Igkv8-28 (Immunoglobulin kappa variable 8-28), Mus musculus

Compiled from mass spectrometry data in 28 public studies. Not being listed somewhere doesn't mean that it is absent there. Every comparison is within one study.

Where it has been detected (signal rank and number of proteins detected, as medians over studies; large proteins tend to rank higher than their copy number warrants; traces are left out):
• blood plasma | no. 160 of 390 (8 studies, middle half 140 to 200)
• blood serum | no. 250 of 660 (2 studies, 160 to 340)
• blood plasma (Mus musculus with Candida albicans) | no. 220 of 450 (1 study)
• afferent mesenteric lymph | no. 200 of 330 (1 study)
• bloodstream-form parasites (Trypanosoma brucei brucei with Mus musculus) | no. 1100 of 5300 (1 study)
• synovial fluid | no. 910 of 2000 (1 study)
• cerebrospinal fluid | no. 980 of 2100 (2 studies, 920 to 1000)
• tail tendon | no. 1200 of 2300 (1 study)
• rectus femoris muscle | no. 1400 of 2700 (1 study)
• intestine | no. 3100 of 8000 (1 study)
• tibialis anterior muscle | no. 1900 of 2800 (1 study)
• thoracic aorta | no. 3400 of 7900 (1 study)
• heart | no. 3000 of 5900 (3 studies, 2200 to 3600)
• cortex | no. 3400 of 6700 (1 study)
• colon | no. 3600 of 7500 (1 study)
• spleen | no. 4400 of 8300 (3 studies, 3300 to 4500)
• astrocytes | no. 4000 of 6100 (1 study)

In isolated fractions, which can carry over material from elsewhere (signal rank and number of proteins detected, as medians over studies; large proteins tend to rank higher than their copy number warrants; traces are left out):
• blood serum, chylomicrons | no. 33 of 320 (1 study)
• blood serum, VLDL | no. 130 of 960 (1 study)
• blood serum, HDL | no. 130 of 610 (1 study)

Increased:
• 12 days after Trypanosoma brucei brucei infection vs before infection, in control Black mice [blood plasma of C57BL/6 (Black) mice]: 4.9-fold (n=3)
• 12 days after Trypanosoma brucei brucei infection vs before infection, in haptoglobin-knockout mice [blood plasma of haptoglobin-knockout mice]: 11-fold (n=3)
• anti-THSD7A IgG vs control IgG, in wild-type mice [isolated glomeruli of mice]: 1.5-fold (n=7)
• cerulein-induced acute pancreatitis vs sham [pancreas of mice]: 3.1-fold (n=6)

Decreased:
• 5 days after Trypanosoma brucei brucei infection vs before infection, in haptoglobin-knockout mice [blood plasma of haptoglobin-knockout mice]: 2-fold (n=4)